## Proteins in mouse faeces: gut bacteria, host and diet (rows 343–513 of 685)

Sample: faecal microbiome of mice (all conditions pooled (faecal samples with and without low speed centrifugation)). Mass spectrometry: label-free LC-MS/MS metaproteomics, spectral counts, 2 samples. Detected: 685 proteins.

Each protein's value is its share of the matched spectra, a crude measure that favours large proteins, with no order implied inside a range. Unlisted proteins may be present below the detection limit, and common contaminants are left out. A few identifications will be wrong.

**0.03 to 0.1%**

| Gene | Accession | Name | Matched species |
| --- | --- | --- | --- |
| ackA | A0A4V1D2V9 | Acetate kinase | Duncaniella dubosii |
| acpP | A0A4V1D315 | Acyl carrier protein | Duncaniella dubosii |
| adhE | A0A6M0SPY9 | Aldehyde-alcohol dehydrogenase | Clostridium botulinum |
| Aldh3a2 | P47740 | Aldehyde dehydrogenase family 3 member A2 | Mus musculus |
| Anxa3 | O35639 | Annexin A3 | Mus musculus |
| araA | A0A6I0SAY5 | L-arabinose isomerase | Bacteroides thetaiotaomicron |
| argS | A0A4P7W6S9 | Arginine--tRNA ligase | Duncaniella dubosii |
| asd | A0A0M6WL67 | Aspartate-semialdehyde dehydrogenase | Agathobacter rectalis |
| asnS | A0A4P7W3S7 | Asparagine--tRNA ligase | Duncaniella dubosii |
| aspS | A0A679H884 | Aspartate--tRNA ligase | Bacteroides thetaiotaomicron |
| atpA | A0A6M0T4H6 | V-type ATP synthase alpha chain | Clostridium botulinum |
| BatF92_25280 | A0A0P0ER71 | Glutamine synthetase | Bacteroides thetaiotaomicron |
| BatF92_44370 | A0A679HSF5 | SusC/RagA family TonB-linked outer membrane protein | Bacteroides thetaiotaomicron |
| Bpifa2 | P07743 | BPI fold-containing family A member 2 | Mus musculus |
| Ca1 | P13634 | Carbonic anhydrase 1 | Mus musculus |
| Ca6 | P18761 | Carbonic anhydrase 6 | Mus musculus |
| Calm1 | P0DP26 | Calmodulin-1 | Mus musculus |
| Cd82 | P40237 | CD82 antigen | Mus musculus |
| Cela3b | Q9CQ52 | Chymotrypsin-like elastase family member 3B | Mus musculus |
| clpP | A0A8J6IXN1 | ATP-dependent Clp protease proteolytic subunit | Flintibacter hominis |
| Cox4i1 | P19783 | Cytochrome c oxidase subunit 4 isoform 1, mitochondrial | Mus musculus |
| Cphy_3558 | A9KIP4 | Pyruvate:ferredoxin oxidoreductase | Lachnoclostridium phytofermentans |
| Cphy_3683 | A9KJL0 | Fructose-1,6-bisphosphate aldolase, class II | Lachnoclostridium phytofermentans |
| Cphy_3816 | A9KL14 | Rubrerythrin | Lachnoclostridium phytofermentans |
| Cycs | P62897 | Cytochrome c, somatic | Mus musculus |
| dnaK | A0A6M0SZ38 | Chaperone protein DnaK | Clostridium botulinum |
| dnaK | A0A139L0S2 | Chaperone protein DnaK | Bacteroides thetaiotaomicron |
| Dpp4 | P28843 | Dipeptidyl peptidase 4 | Mus musculus |
| DW001_01040 | A0A396FQ10 | Oxaloacetate decarboxylase subunit alpha | Agathobacter rectalis |
| DW038_01245 | A0A415IK83 | Flagellin | Agathobacter rectalis |
| DW703_11990 | A0A3E5AS50 | Carbohydrate ABC transporter permease | Agathobacter rectalis |
| DW780_18660 | A0A0P0FAW9 | Elongation factor G | Bacteroides thetaiotaomicron |
| DWX06_07120 | A0A395V241 | Cyclomaltodextrinase | Agathobacter rectalis |
| E7747_00360 | A0A4P7W6N3 | 1,4-alpha-glucan branching enzyme | Duncaniella dubosii |
| E7747_01265 | A0A4P7VZQ2 | Succinate CoA transferase | Duncaniella dubosii |
| E7747_01570 | A0A4P7W044 | Nucleotidyltransferase | Duncaniella dubosii |
| E7747_01790 | A0A4P7VZZ7 | Succinate dehydrogenase/fumarate reductase iron-sulfur subunit | Duncaniella dubosii |
| E7747_02870 | A0A4P7W0H6 | Uncharacterized protein | Duncaniella dubosii |
| E7747_02875 | A0A4P7W0G3 | DUF5115 domain-containing protein | Duncaniella dubosii |
| E7747_03365 | A0A4P7W0N6 | Alpha-amylase | Duncaniella dubosii |
| E7747_03460 | A0A4P7W0R5 | TonB-dependent receptor | Duncaniella dubosii |
| E7747_03885 | A0A4P7W183 | 3-phosphoglycerate dehydrogenase | Duncaniella dubosii |
| E7747_03975 | A0A4P7W0Y2 | DUF5689 domain-containing protein | Duncaniella dubosii |
| E7747_04025 | A0A4V1D326 | prolyl oligopeptidase | Duncaniella dubosii |
| E7747_04135 | A0A4P7W0Z7 | MFS transporter | Duncaniella dubosii |
| E7747_04470 | A0A4P7W1G7 | Carbohydrate kinase | Duncaniella dubosii |
| E7747_04780 | A0A4P7W1I0 | OmpA family protein | Duncaniella dubosii |
| E7747_05940 | A0A4V1D359 | DUF1735 domain-containing protein | Duncaniella dubosii |
| E7747_06090 | A0A4P7W6B6 | Alpha-N-arabinofuranosidase | Duncaniella dubosii |
| E7747_06375 | A0A4P7W3D7 | Fimbrillin family protein | Duncaniella dubosii |
| E7747_06550 | A0A4P7W223 | RagB/SusD family nutrient uptake outer membrane protein | Duncaniella dubosii |
| E7747_06770 | A0A4P7W2G5 | Uridine phosphorylase | Duncaniella dubosii |
| E7747_07515 | A0A4P7W2P9 | YtxH domain-containing protein | Duncaniella dubosii |
| E7747_08045 | A0A4P7W329 | Lamin tail domain-containing protein | Duncaniella dubosii |
| E7747_08075 | A0A4V1D396 | Na+/glucose cotransporter | Duncaniella dubosii |
| E7747_08250 | A0A4P7W2Z5 | LemA family protein | Duncaniella dubosii |
| E7747_08605 | A0A4P7W2W9 | DUF5110 domain-containing protein | Duncaniella dubosii |
| E7747_08675 | A0A4P7W4H2 | Thiol:disulfide interchange protein | Duncaniella dubosii |
| E7747_09430 | A0A4P7W398 | Energy transducer TonB | Duncaniella dubosii |
| E7747_09445 | A0A4P7W3P9 | MotA/TolQ/ExbB proton channel family protein | Duncaniella dubosii |
| E7747_10375 | A0A4V1D3D7 | Uncharacterized protein | Duncaniella dubosii |
| E7747_11835 | A0A4P7W4E9 | Tetratricopeptide repeat protein | Duncaniella dubosii |
| E7747_12965 | A0A4P7W6S4 | DNA-binding protein | Duncaniella dubosii |
| E7747_15260 | A0A4P7W634 | SIMPL domain-containing protein | Duncaniella dubosii |
| E7747_15840 | A0A4P7W681 | YtxH domain-containing protein | Duncaniella dubosii |
| Eef1a1 | P10126 | Elongation factor 1-alpha 1 | Mus musculus |
| ef-tu | Q9RHI2 | Elongation factor Tu | Porphyromonas gingivalis |
| Eps8l3 | Q91WL0 | Epidermal growth factor receptor kinase substrate 8-like protein 3 | Mus musculus |
| ERS852557_01245 | A0A174PPS0 | Porin | Bacteroides thetaiotaomicron |
| eutB | A0A6M0SZ69 | Ethanolamine ammonia-lyase large subunit | Clostridium botulinum |
| FCV11_07070 | A0A9Q4Y1F3 | Glutamate dehydrogenase | Clostridium botulinum |
| Fth1 | P09528 | Ferritin heavy chain | Mus musculus |
| fusA | A0A0P0F9H5 | Elongation factor G | Bacteroides thetaiotaomicron |
| FYL31_07290 | A0A5S4W0P4 | Substrate-binding domain-containing protein | Agathobacter rectalis |
| FYL31_15005 | A0A5S4VHN4 | Rubrerythrin | Agathobacter rectalis |
| galE | A0A0M6WL59 | UDP-glucose 4-epimerase | Agathobacter rectalis |
| galK | A0A4V1D2Y3 | Galactokinase | Duncaniella dubosii |
| GAN91_21055 | A0A6I0SJ80 | Acyl-CoA dehydrogenase | Bacteroides thetaiotaomicron |
| GAN93_01910 | A0A7J5JWB2 | Uncharacterized protein | Bacteroides thetaiotaomicron |
| Gapdh | P16858 | Glyceraldehyde-3-phosphate dehydrogenase | Mus musculus |
| gdhA | A0AAP3V9G0 | Glutamate dehydrogenase | Agathobacter rectalis |
| Ggh | Q9Z0L8 | Gamma-glutamyl hydrolase | Mus musculus |
| GKE44_10565 | A0A7X2MBQ7 | Uncharacterized protein | Agathobacter rectalis |
| glgP | A0A7X2MAB5 | Alpha-1,4 glucan phosphorylase | Agathobacter rectalis |
| glmM | A0A4P7W6C0 | Phosphoglucosamine mutase | Duncaniella dubosii |
| gltB | A0A173SDA2 | Ferredoxin-dependent glutamate synthase 1 | Agathobacter rectalis |
| glyQS | A9KJ36 | Glycine--tRNA ligase | Lachnoclostridium phytofermentans |
| Gpa33 | Q9JKA5 | Cell surface A33 antigen | Mus musculus |
| greA | A0A4P7W2N8 | Transcription elongation factor GreA | Duncaniella dubosii |
| groES | A0AAP3SJA5 | Co-chaperonin GroES | Bacteroides thetaiotaomicron |
| guaA | A0A4P7W4B8 | GMP synthase [glutamine-hydrolyzing] | Duncaniella dubosii |
| guaB | A0A0M6WPV8 | Inosine-5'-monophosphate dehydrogenase | Agathobacter rectalis |
| H2ac4 | C0HKE1 | Histone H2A type 1-B | Mus musculus |
| H2bu2 | Q9D2U9 | H2B.U histone 2 | Mus musculus |
| H8S11_03835 | A0A8J6J7K3 | Butyryl-CoA:acetate CoA-transferase | Flintibacter hominis |
| H8S11_05420 | A0A8J6J7Q1 | CoA transferase subunit A | Flintibacter hominis |
| H8S11_05425 | A0A8J6J896 | CoA-transferase subunit beta | Flintibacter hominis |
| H8S11_07605 | A0A8J6M363 | V-type ATP synthase subunit K | Flintibacter hominis |
| H8S11_10380 | A0A8J6M8U0 | Glutamine synthetase III | Flintibacter hominis |
| H8S11_11930 | A0A8J6M7P3 | MBL fold metallo-hydrolase | Flintibacter hominis |
| Hbb-b1 | P02088 | Hemoglobin subunit beta-1 | Mus musculus |
| hisS | A0A4P7W4U7 | Histidine--tRNA ligase | Duncaniella dubosii |
| hppA1 | A0A174V825 | Putative K(+)-stimulated pyrophosphate-energized sodium pump | Bacteroides thetaiotaomicron |
| Hsp90ab1 | P11499 | Heat shock protein HSP 90-beta | Mus musculus |
| Ighv6-3 | A0A075B5T2 | Immunoglobulin heavy variable 6-3 | Mus musculus |
| ilvC | A0A0P0FK32 | Ketol-acid reductoisomerase | Bacteroides thetaiotaomicron |
| ilvD | A0A8J6M7J2 | Dihydroxy-acid dehydratase | Flintibacter hominis |
| katA | A0A174JKN3 | Catalase | Bacteroides thetaiotaomicron |
| KHY35_07950 | A0A943HR35 | OmpA family protein | Bacteroides thetaiotaomicron |
| KHY35_16635 | A0A3E5HTV8 | LemA family protein | Bacteroides thetaiotaomicron |
| Krt19 | P19001 | Keratin, type I cytoskeletal 19 | Mus musculus |
| LE1 | P05046 | Lectin | Glycine max |
| Lgals3 | P16110 | Galectin-3 | Mus musculus |
| LIZ82_03475 | A0AAW4UFW7 | N,N'-diacetylchitobiose phosphorylase | Agathobacter rectalis |
| LK487_19490 | A0AAW4WRQ0 | Pyruvate phosphate dikinase AMP/ATP-binding domain-containing protein | Agathobacter rectalis |
| lysS | A0A0M6WXT1 | Lysine--tRNA ligase | Agathobacter rectalis |
| mscL | A0A4P7W0Z9 | Large-conductance mechanosensitive channel | Duncaniella dubosii |
| Mtco2 | P00405 | Cytochrome c oxidase subunit 2 | Mus musculus |
| mutA | A0A174UYL3 | Methylmalonyl-CoA mutase small subunit | Bacteroides thetaiotaomicron |
| Myo7b | Q99MZ6 | Unconventional myosin-VIIb | Mus musculus |
| Ndufs1 | Q91VD9 | NADH-ubiquinone oxidoreductase 75 kDa subunit, mitochondrial | Mus musculus |
| nifJ | A0A6G4HSE7 | Pyruvate:ferredoxin oxidoreductase | Clostridium botulinum |
| nifJ | A0AAE9XCE5 | Pyruvate:ferredoxin (Flavodoxin) oxidoreductase | Porphyromonas gingivalis |
| Obp1a | Q9D3H2 | Odorant-binding protein 1a | Mus musculus |
| Obp1b | A2AEP0 | Odorant-binding protein 1b | Mus musculus |
| P01631 | P01631 | Ig kappa chain V-II region 26-10 | Mus musculus |
| P01843 | P01843 | Ig lambda-1 chain C region | Mus musculus |
| pckA | A0A8J6M2U2 | Phosphoenolpyruvate carboxykinase (ATP) | Flintibacter hominis |
| pckA | A0AAF0BEW0 | Phosphoenolpyruvate carboxykinase (ATP) | Porphyromonas gingivalis |
| pduA | A0A6B4PHC1 | Propanediol utilization microcompartment protein PduA | Clostridium botulinum |
| pepT | A0A4P7W7R1 | Peptidase T | Duncaniella dubosii |
| pfkA | A0A174MK89 | Pyrophosphate--fructose 6-phosphate 1-phosphotransferase | Bacteroides thetaiotaomicron |
| pgk | A0A3E4XAE7 | Phosphoglycerate kinase | Agathobacter rectalis |
| Pigr | O70570 | Polymeric immunoglobulin receptor | Mus musculus |
| Pnliprp1 | Q5BKQ4 | Inactive pancreatic lipase-related protein 1 | Mus musculus |
| Prdx6 | O08709 | Peroxiredoxin-6 | Mus musculus |
| purH | A0A4P7W5B5 | Bifunctional purine biosynthesis protein PurH | Duncaniella dubosii |
| qmcA | A0A174CJN9 | FtsH protease regulator HflK | Agathobacter rectalis |
| Reg3b | P35230 | Regenerating islet-derived protein 3-beta | Mus musculus |
| rhaD | A0A4P7VZI6 | Rhamnulose-1-phosphate aldolase | Duncaniella dubosii |
| rplA | A9KJL9 | Large ribosomal subunit protein uL1 | Lachnoclostridium phytofermentans |
| rplD | A0A4V1D2Z7 | Large ribosomal subunit protein uL4 | Duncaniella dubosii |
| rplI | A0A4P7W5X5 | Large ribosomal subunit protein bL9 | Duncaniella dubosii |
| rplL | A9KJL7 | Large ribosomal subunit protein bL12 | Lachnoclostridium phytofermentans |
| rplN | A9KJI4 | Large ribosomal subunit protein uL14 | Lachnoclostridium phytofermentans |
| rplS | A0A4P7W1U5 | Large ribosomal subunit protein bL19 | Duncaniella dubosii |
| rplT | A0A4P7W4D2 | Large ribosomal subunit protein bL20 | Duncaniella dubosii |
| rpmB | A0A4P7W0P6 | Large ribosomal subunit protein bL28 | Duncaniella dubosii |
| rpsB | A0A0P0FK68 | Small ribosomal subunit protein uS2 | Bacteroides thetaiotaomicron |
| rpsC | A0A0M6WCK9 | Small ribosomal subunit protein uS3 | Agathobacter rectalis |
| rpsE | A0A0M6WB81 | Small ribosomal subunit protein uS5 | Agathobacter rectalis |
| rpsF | A0A4P7W5V2 | Small ribosomal subunit protein bS6 | Duncaniella dubosii |
| rpsG | A0A396FDQ9 | Small ribosomal subunit protein uS7 | Agathobacter rectalis |
| rpsG | A0A8J6J1N0 | Small ribosomal subunit protein uS7 | Flintibacter hominis |
| rpsH | A9KJI0 | Small ribosomal subunit protein uS8 | Lachnoclostridium phytofermentans |
| rpsH | A0A8J6JB51 | Small ribosomal subunit protein uS8 | Flintibacter hominis |
| rpsJ | A0A0M6WB27 | Small ribosomal subunit protein uS10 | Agathobacter rectalis |
| rpsL | A0A139KCY4 | Small ribosomal subunit protein uS12 | Bacteroides thetaiotaomicron |
| rpsM | A0A0P0FI96 | Small ribosomal subunit protein uS13 | Bacteroides thetaiotaomicron |
| rpsQ | A0A8J6M797 | Small ribosomal subunit protein uS17 | Flintibacter hominis |
| rpsR | A0A4P7W7C2 | Small ribosomal subunit protein bS18 | Duncaniella dubosii |
| scpA | A0AAP3SEX6 | methylmalonyl-CoA mutase | Bacteroides thetaiotaomicron |
| serC | A9KTA6 | Phosphoserine aminotransferase | Lachnoclostridium phytofermentans |
| Slc6a19 | Q9D687 | Sodium-dependent neutral amino acid transporter B(0)AT1 | Mus musculus |
| Sri | Q6P069 | Sorcin | Mus musculus |
| Tmigd1 | Q9D7L8 | Transmembrane and immunoglobulin domain-containing protein 1 | Mus musculus |
| Tpi1 | P17751 | Triosephosphate isomerase | Mus musculus |
| Treh | Q9JLT2 | Trehalase | Mus musculus |
| Tspan8 | Q8R3G9 | Tetraspanin-8 | Mus musculus |
| Uqcrb | Q9D855 | Cytochrome b-c1 complex subunit 7 | Mus musculus |
| xylA | A0A679HKM7 | Xylose isomerase | Bacteroides thetaiotaomicron |